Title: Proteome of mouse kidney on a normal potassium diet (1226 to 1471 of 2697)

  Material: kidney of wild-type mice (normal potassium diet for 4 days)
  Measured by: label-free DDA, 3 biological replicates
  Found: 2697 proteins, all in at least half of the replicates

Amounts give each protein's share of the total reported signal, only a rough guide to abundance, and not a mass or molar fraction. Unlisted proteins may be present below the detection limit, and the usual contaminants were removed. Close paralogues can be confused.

Ssb: 52 ppm; Enpp3: 52 ppm; Dpp3: 52 ppm; Pcyox1: 52 ppm; G6pdx: 52 ppm; Mcee: 52 ppm; Fkbp2: 52 ppm; Slc13a3: 51 ppm; Nipsnap3b: 51 ppm; Cobll1: 51 ppm; Psme2: 51 ppm; Eif4g1: 51 ppm; Pgm3: 51 ppm; Cisd3: 51 ppm; Dnaja2: 50 ppm; Rbp4: 50 ppm; Osbpl8: 50 ppm; Echdc3: 50 ppm; Lima1: 50 ppm; Tomm40: 50 ppm; Stt3b: 50 ppm; Vwa5a: 50 ppm; Adss2: 49 ppm; Nsfl1c: 49 ppm; Sumo2: 49 ppm; Tpk1: 49 ppm; Cope: 49 ppm; Vps26a: 49 ppm; Dhx15: 49 ppm; Eif3b: 49 ppm.
Txndc5: 49 ppm; Acnat1: 49 ppm; Nqo2: 49 ppm; Rps29: 49 ppm; Ddx17: 49 ppm; Apip: 49 ppm; Pip4k2c: 49 ppm; Eif3h: 49 ppm; Abracl: 48 ppm; Gars1: 48 ppm; Itga6: 48 ppm; Gpm6a: 48 ppm; Scamp2: 48 ppm; Srsf6: 48 ppm; Nutf2: 48 ppm; Lyrm4: 48 ppm; Neu1: 48 ppm; Nudt12: 48 ppm; Pfkm: 48 ppm; Psmb3: 47 ppm; Pxn: 47 ppm; Hsd11b1: 47 ppm; Elob: 47 ppm; Get3: 47 ppm; Rab21: 47 ppm; Cops2: 47 ppm; Phpt1: 47 ppm; Gng12: 47 ppm; Lmnb2: 47 ppm; Atp6v0c: 47 ppm.
Atp1a4: 47 ppm; Pm20d1: 47 ppm; RTRAF: 47 ppm; Dync1i2: 47 ppm; Ctsl: 47 ppm; Eif3m: 47 ppm; Samd9l: 47 ppm; Serpinh1: 46 ppm; Srsf7: 46 ppm; Bid: 46 ppm; Atl3: 46 ppm; Macrod1: 46 ppm; Macroh2a2: 46 ppm; Plec: 46 ppm; Mpv17l: 46 ppm; Nap1l4: 46 ppm; Abcb7: 46 ppm; Clu: 45 ppm; Ndufb1: 45 ppm; Eif3f: 45 ppm; Arl3: 45 ppm; Cask: 45 ppm; Snrpb/Snrpn: 45 ppm; Ppt1: 45 ppm; Ube2m: 45 ppm; Mylk: 45 ppm; Pkp4: 45 ppm; Capg: 45 ppm; Tspan8: 45 ppm; Prpf19: 45 ppm.
Arl6ip1: 44 ppm; Anxa3: 44 ppm; Gbe1: 44 ppm; Taco1: 44 ppm; Ncln: 44 ppm; Ppp1cb: 44 ppm; Lman1: 44 ppm; Micos13: 44 ppm; Rtn1: 44 ppm; Ndufa1: 44 ppm; Chchd4: 44 ppm; Prkar2a: 44 ppm; Uggt1: 43 ppm; Hmgcs1: 43 ppm; Stt3a: 43 ppm; Ace2: 43 ppm; Snx12: 43 ppm; Tmem30a: 43 ppm; Ppcs: 43 ppm; Ap3b1: 43 ppm; Stard10: 43 ppm; Rpl29: 43 ppm; Epb41l5: 43 ppm; Irgm1: 43 ppm; Ca14: 43 ppm; Afg2a/Katnal2: 43 ppm; Cnpy2: 43 ppm; Hnrnpa0: 42 ppm; Psmd7: 42 ppm; Vamp8: 42 ppm.
Mtch1: 42 ppm; Akr1b8: 42 ppm; FAM120A: 42 ppm; Ahsa1: 42 ppm; Ankfy1: 42 ppm; Rmdn1: 42 ppm; Hp1bp3: 42 ppm; Tm9sf2: 42 ppm; Ufc1: 42 ppm; Sntb2: 41 ppm; Slc5a1: 41 ppm; Mtnd1: 41 ppm; Cpne3: 41 ppm; Acyp1: 41 ppm; Serhl: 41 ppm; Nme3: 41 ppm; Pafah1b2: 41 ppm; Cpq: 41 ppm; Lgals3: 41 ppm; Ykt6: 41 ppm; Pxmp4: 41 ppm; Pgrmc1: 41 ppm; Naga: 41 ppm; Slc25a21: 41 ppm; Gna13: 41 ppm; Kgd4: 41 ppm; Rplp1: 40 ppm; Ugt2b17: 40 ppm; Rbmxl1: 40 ppm; Chp1: 40 ppm.
Nat8f3/Nat8f7: 40 ppm; Ahrr: 40 ppm; Sec61b: 40 ppm; Fbl: 40 ppm; Slc2a2: 40 ppm; Decr2: 40 ppm; Hdhd3: 40 ppm; Itga3: 39 ppm; Crk: 39 ppm; Chil3: 39 ppm; Mat2b: 39 ppm; Mtap: 39 ppm; Hnrnph2: 39 ppm; Bsnd: 39 ppm; Psmd8: 39 ppm; Atic: 39 ppm; Klk1: 39 ppm; Uchl3: 39 ppm; Wars1: 39 ppm; Tmigd1: 38 ppm; Etf1: 38 ppm; Tspo: 38 ppm; Gna11: 38 ppm; Csnk2a1: 38 ppm; Agpat3: 38 ppm; Mix23: 38 ppm; Skp1: 38 ppm; Nptn: 38 ppm; Retsat: 38 ppm; Cops6: 38 ppm.
Dap3: 38 ppm; Sec22b: 38 ppm; Me3: 38 ppm; UPF0598 protein C8orf82 homolog (Q8VE95): 37 ppm; Ca3: 37 ppm; Eloc: 37 ppm; Plxnb2: 37 ppm; Aldh16a1: 37 ppm; Pals2: 37 ppm; Gphn: 37 ppm; Slc7a8: 37 ppm; Iars1: 37 ppm; Fau: 37 ppm; Arl1: 37 ppm; Mars1: 36 ppm; Bcat1: 36 ppm; Cyfip1: 36 ppm; Cpt1b: 36 ppm; Dpp7: 36 ppm; Puf60: 36 ppm; Ostf1: 36 ppm; Cab39: 36 ppm; Sbds: 36 ppm; Hp: 36 ppm; M6pr: 36 ppm; Cops4: 36 ppm; Tmem33: 36 ppm; Slc25a45: 36 ppm; Cyp2d26: 36 ppm; Coq5: 35 ppm.
Eif3k: 35 ppm; Sod3: 35 ppm; Reg3b: 35 ppm; Cox15: 35 ppm; Bpgm: 35 ppm; Pitpnb: 35 ppm; Dazap1: 35 ppm; Bcam: 35 ppm; Ttn: 35 ppm; Galk2: 35 ppm; Gfer: 35 ppm; Isyna1: 34 ppm; Afg1l: 34 ppm; Mavs: 34 ppm; Cmpk2: 34 ppm; Glrx3: 34 ppm; Romo1: 34 ppm; Slc22a13: 34 ppm; Iba57: 34 ppm; Nudc: 34 ppm; U2af1/U2af1l4: 34 ppm; Hexb: 34 ppm; Nsdhl: 34 ppm; Lcp1: 34 ppm; Akr1c13: 34 ppm; Rbm39: 34 ppm; Hnrnpul2: 34 ppm; Clint1: 34 ppm; G3bp2: 34 ppm; Pklr: 34 ppm.
Tpd52l2: 34 ppm; Hsd3b2: 33 ppm; Mpv17: 33 ppm; Mpi: 33 ppm; Memo1: 33 ppm; Tmed4: 33 ppm.